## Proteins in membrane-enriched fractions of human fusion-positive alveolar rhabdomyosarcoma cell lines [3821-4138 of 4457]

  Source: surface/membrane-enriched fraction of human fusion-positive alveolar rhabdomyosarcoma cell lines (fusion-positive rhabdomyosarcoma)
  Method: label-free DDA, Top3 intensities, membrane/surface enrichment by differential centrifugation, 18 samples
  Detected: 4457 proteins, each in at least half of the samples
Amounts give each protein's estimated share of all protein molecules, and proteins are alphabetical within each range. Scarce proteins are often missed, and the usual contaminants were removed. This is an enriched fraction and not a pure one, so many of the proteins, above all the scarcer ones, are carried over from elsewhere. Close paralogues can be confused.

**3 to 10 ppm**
gene_name,usual_location
AARS1,cytoplasm and nucleus
AASDHPPT,cytoplasm and cytosol
AIRIM,nucleus and cytoplasm
ALG13,endoplasmic reticulum
ANAPC2,
ANKZF1,cytoplasm
ARFGEF1,cytoplasm and perinuclear region
ARHGAP28,
ARL2,mitochondrion and cytoplasm
ATP5F1D,mitochondrion
BCL7C,
BLMH,cytoplasm and cytoplasmic granule
BLOC1S2,cytoplasm and cytoskeleton
BTBD1,cytoplasm
C1orf52,
C2CD5,cytoplasmic vesicle membrane and cytoplasm
C9orf78,nucleus and chromosome
CBFB,nucleus
CCDC77,
CCNB2,
CERS6,endoplasmic reticulum
CLDN15,cell junction and tight junction
CLP1,nucleus
CMAS,nucleus
CMTM3,membrane
COX11,mitochondrion
COX7A2L,mitochondrion
DCTN6,cytoplasm and cytoskeleton
DDX55,nucleus and nucleoplasm
DGCR8,nucleus and nucleolus
DHRS13,secreted
DISP1,membrane
DNAJB2,cytoplasm and nucleus
DROSHA,nucleus and nucleolus
DYM,cytoplasm and Golgi
ERLEC1,endoplasmic reticulum
F8A1,cytoplasm and nucleus
FBLL1,nucleus and nucleolus
FRG1,nucleus and cajal body
GIPC1,cytoplasm and membrane
GMIP,
GSK3A,
HACD2,endoplasmic reticulum
HAUS1,cytoplasm and cytoskeleton
HAUS3,cytoplasm and cytoskeleton
HSPB8,cytoplasm and nucleus
IGSF3,membrane
KIF2C,cytoplasm and cytoskeleton
KXD1,lysosome
LGALS8,cytoplasmic vesicle and cytoplasm
LIX1L,
MAP4K5,cytoplasm
MCUB,mitochondrion
MPV17L2,membrane and mitochondrion
MREG,apical cell membrane and melanosome membrane
MRPL22,mitochondrion
MRPL49,mitochondrion
MRPS11,mitochondrion
MRPS24,mitochondrion
NAF1,cytoplasm and nucleus
NCALD,
NCBP2,nucleus and cytoplasm
NEK6,cytoplasm and nucleus
NSMCE3,cytoplasm and nucleus
NUDCD3,
NVL,nucleus and nucleoplasm
NXT1,nucleus and cytoplasm
PAPOLA,cytoplasm and nucleus
PDLIM5,postsynaptic density and presynapse
PDZRN3,synapse and cytoplasm
PEX3,peroxisome
PFDN5,nucleus and cytoplasm
PHIP,nucleus
PIK3C3,midbody and late endosome
PKD2,cell projection and cilium membrane
POLE,nucleus
PPID,cytoplasm and nucleus
PPP1R2B/PPP1R2,
PRKCI,cytoplasm and membrane
RASSF4,
RBM20,nucleus and cytoplasm
RBM33,nucleus and cytoplasm
RBM6,nucleus
ROCK1,cytoplasm and cytoskeleton
RPS19BP1,nucleus and nucleolus
RUSC1,cytoplasm and nucleus
SACS,cytoplasm
SAP30,nucleus
SAPCD2,cytoplasm and nucleus
SDC3,cell membrane
SEC61A2,endoplasmic reticulum
SH3GL1,cytoplasm and early endosome membrane
SKA1,cytoplasm and cytoskeleton
SLC25A17,cytoplasm and peroxisome
SLC35C2,Golgi and endoplasmic reticulum
SLC39A10,cell membrane and apical cell membrane
SLC39A7,endoplasmic reticulum and Golgi
SLC52A2,cell membrane
SLC66A1,lysosome
SLC66A2,membrane
SLC7A2,cell membrane
SMAD3/SMAD9,cytoplasm and nucleus
SMC5,nucleus and chromosome
SMPD2,cell membrane
SNAPC2,nucleus
SNX14,lysosome and late endosome membrane
SOX8,nucleus
SPAST,membrane and endoplasmic reticulum
SPTY2D1,nucleus and nucleolus
STEEP1,cytoplasm and endoplasmic reticulum
STYXL2,cytoplasm and myofibril
SURF2,
SVIL,cell membrane and cytoplasm
SYNM,cytoplasm and cytoskeleton
TBCC,cytoplasm
TMEM268,cell membrane
TMEM50A,membrane
TMPPE,membrane
TNKS1BP1,nucleus and cytoplasm
TOM1L2,
TRIM4,cytoplasm
TRMT10A,nucleus and nucleolus
TTC28,cytoplasm and cytoskeleton
TTC9C,
TUBGCP4,cytoplasm and cytoskeleton
TUT1,nucleus and nucleolus
TUT4,nucleus and cytoplasm
TYK2,
UBE2C,
UBXN1,cytoplasm
UBXN8,endoplasmic reticulum
UCK2,
USP5,cytoplasm and stress granule
UTP25,nucleus and nucleolus
WDR7,
YEATS4,nucleus
ZCCHC24,

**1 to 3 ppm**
gene,usual_location
AARS2,mitochondrion
ABHD10,mitochondrion
ACADM,mitochondrion
AK3,mitochondrion
ALDH7A1,cytoplasm and cytosol
APRT,cytoplasm
ARFGAP3,cytoplasm and Golgi
ARHGEF12,cytoplasm and membrane
ARL10,
ARPC1A,cytoplasm and cytoskeleton
ARPC5,cytoplasm and cytoskeleton
ASAP1,cytoplasm and membrane
ASDURF,cytoplasm
B4GALNT1,Golgi
BAZ1A,nucleus
BCL2,mitochondrion and nucleus
BDH1,mitochondrion
BORCS7,lysosome
C17orf75,Golgi and cytoplasmic vesicle
C1orf43,membrane and Golgi
CACNG6,cell membrane
CASKIN2,cytoplasm
CASP7,cytoplasm and cytosol
CCDC138,
CDC123,cytoplasm
CDK2AP1,nucleus and chromosome
CDK7,nucleus and cytoplasm
CENPF,cytoplasm and perinuclear region
CHMP1B,cytoplasm and cytosol
CHRAC1,nucleus
CIT,cytoplasm
CLIP2,cytoplasm and cytoskeleton
CLN8,endoplasmic reticulum
COL3A1,secreted and extracellular space
COL6A3,secreted and extracellular space
COMMD1,nucleus and cytoplasm
COMMD4,cytoplasm and nucleus
COMMD8,cytoplasm and nucleus
COX7C,mitochondrion
CS,mitochondrion
CTDSP2,nucleus
CYB561D2,endoplasmic reticulum and cytoplasmic vesicle membrane
DAAM2,
DBR1,nucleus
DCAF8,nucleus and cytoplasm
DCLK1,
DDHD2,cytoplasm and cytosol
DERA,cytoplasm and cytoplasmic granule
DESI2,cytoplasm
DLL1,apical cell membrane and cell junction
DOCK1,cytoplasm and membrane
DOLK,endoplasmic reticulum
EIF2AK3,endoplasmic reticulum
ELOA,nucleus
EMP3,membrane
EP300,cytoplasm and nucleus
ETFDH,mitochondrion
EXOC5,cytoplasm and midbody
EXOG,mitochondrion
FBXL20,cytoplasm
FBXO7,cytoplasm and nucleus
FCF1,nucleus and nucleolus
FURIN,Golgi and cell membrane
GALK1,
GFER,mitochondrion and cytoplasm
GK/GK3,mitochondrion and nucleus
GLO1,
GON4L,nucleus
GTF2H4,nucleus
HAUS2,cytoplasm and cytoskeleton
HDAC5,nucleus and cytoplasm
HERC2,cytoplasm and cytoskeleton
HERPUD2,membrane
HEXB,lysosome and cytoplasmic vesicle
HOMER1,cytoplasm and postsynaptic density
HUS1,nucleus and cytoplasm
INTS10,nucleus
INTS2,nucleus and cytoplasm
INTS9,nucleus and cytoplasm
IPO11,cytoplasm and nucleus
IRF2BP2,cytoplasm and nucleus
IRF2BPL,nucleus
ITGB4,cell membrane and cell junction
KIF3B,cytoplasm and cytoskeleton
KLC4,cytoplasm and cytoskeleton
KNTC1,cytoplasm and nucleus
LAPTM5,lysosome
LIN7A,cell membrane and basolateral cell membrane
LRWD1,nucleus and chromosome
LSM2,nucleus
LSM8,nucleus
MAGED4,
MANEAL,Golgi
MARK1,cell membrane and cytoplasm
MAX,nucleus and cell projection
MCUR1,mitochondrion
MDC1,nucleus and chromosome
MED10,nucleus
MGME1,mitochondrion
MLLT11,nucleus and cytoplasm
MMP24OS,
MRGBP,nucleus
MRPL21,mitochondrion
MRPL48,mitochondrion
MTCL2,cytoplasm and cytoskeleton
MTMR1,cell membrane and cytoplasm
MYOD1,nucleus
NCAPH2,nucleus and chromosome
NCOA1,nucleus
NDST2,Golgi
NEB,cytoplasm and myofibril
NHEJ1,nucleus and chromosome
NRF1,nucleus
NSMCE1,nucleus and chromosome
PAXIP1,nucleus and chromosome
PEX16,peroxisome
PGAP1,endoplasmic reticulum
PHLDB1,
PIGN,endoplasmic reticulum
PIKFYVE,endosome membrane and early endosome membrane
PISD,mitochondrion and cytoplasm
PKMYT1,endoplasmic reticulum and Golgi
PLEKHH3,
POLA2,nucleus
PPAT,
PPIC,cytoplasm
PPOX,mitochondrion
PRDX5,mitochondrion and cytoplasm
PRXL2C,
PYM1,cytoplasm and nucleus
RABEP1,cytoplasm and early endosome
RALBP1,cell membrane and cytoplasm
RBMX2,nucleus
RCOR2,nucleus
RGS19,membrane
RIMS4,synapse
RMDN1,cytoplasm and cytoskeleton
RRM2,cytoplasm and nucleus
RYBP,nucleus and cytoplasm
SARAF,endoplasmic reticulum
SEMA6A,cell membrane
SGPP1,endoplasmic reticulum and cell membrane
SH2B2,cytoplasm and cell membrane
SLAIN2,cytoplasm and cytoskeleton
SLBP,cytoplasm and nucleus
SLC25A40,mitochondrion
SLC26A2,cell membrane and apical cell membrane
SLC27A1,cell membrane and endomembrane system
SMAP2,cytoplasm
SNX30,early endosome membrane
SORCS2,cell membrane and cell projection
STAT5B,cytoplasm and nucleus
STK3,cytoplasm and nucleus
STX1B,membrane and nucleus
SUPT3H,nucleus
SYT1,cytoplasmic vesicle and secretory vesicle membrane
TAF8,nucleus and cytoplasm
TASOR,nucleus and chromosome
TERF2,nucleus and chromosome
TGS1,cytoplasm and nucleus
TMEM134,membrane and cytoplasm
TMEM14C,mitochondrion
TMEM231,cell projection and cilium membrane
TOX4,nucleus and chromosome
TRAPPC6B,Golgi and endoplasmic reticulum
TSPAN7,membrane
TUBGCP5,cytoplasm and cytoskeleton
TUBGCP6,cytoplasm and cytoskeleton
UBE2T,nucleus
UFC1,
ULBP1,cell membrane and endoplasmic reticulum
UPF3B,nucleus and cytoplasm
UQCRH,mitochondrion
USP46,cytoplasm
UTP11,nucleus and nucleolus
VBP1,cytoplasm and nucleus
WAC,nucleus
WDR13,nucleus
WDR37,cytoplasm and nucleus
WDR44,cytoplasm and cytosol
YTHDC2,cytoplasm and perinuclear region